## Transmembrane protein 141 (Tmem141), Mus musculus

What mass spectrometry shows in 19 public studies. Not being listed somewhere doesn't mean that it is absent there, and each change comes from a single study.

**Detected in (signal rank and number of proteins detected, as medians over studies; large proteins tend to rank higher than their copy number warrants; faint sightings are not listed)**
* brown adipose tissue — rank 2700 of 7900 (1 study)
* heart — rank 2900 of 4700 (8 studies, middle half 2100 to 3300)
* right ventricle — rank 3000 of 4900 (2 studies, 2700 to 3400)
* left atrium — rank 3800 of 5500 (1 study)
* liver — rank 4200 of 6500 (3 studies, 3600 to 5100)
* brain — rank 4900 of 8400 (2 studies, 4600 to 5200)
* visceral adipose tissue — rank 5200 of 8700 (1 study)
* kidney — rank 5300 of 9200 (2 studies, 4600 to 6100)
* subcutaneous adipose tissue — rank 5300 of 8700 (1 study)

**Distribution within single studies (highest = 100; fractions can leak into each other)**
* liver 100, kidney 62, brain 38

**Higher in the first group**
* cold (5 °C) vs thermoneutral (30 °C), 3 weeks [subcutaneous white adipose tissue of male C57BL/6J mice]: 4.2x (n=5)

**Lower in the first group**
* germline Ucp1 knockout vs wild type [brown adipose tissue of adult mice]: 1.4x (n=8)
* cyclopiazonic acid (36 h) vs untreated [cranial motor neurons induced from mouse embryonic stem cells]: 1.4x (n=2)

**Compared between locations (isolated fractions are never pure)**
* liver vs brain [Mus musculus]: 2.6x higher (n=2)
* right atrium vs right ventricle [heart tissue of mice]: 1.9x lower (n=3)